== MGAL_10B028898 (Dynein heavy chain 1, cytosolic), Mytilus galloprovincialis [A0A8B6BRE7] ==

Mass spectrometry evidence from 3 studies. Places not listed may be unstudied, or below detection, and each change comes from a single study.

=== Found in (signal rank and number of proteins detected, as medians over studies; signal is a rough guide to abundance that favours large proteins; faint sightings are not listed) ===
gill — #95 of 3600 (1 study)
oocytes — #160 of 2700 (1 study)
hemocytes — #100 of 1100 (1 study)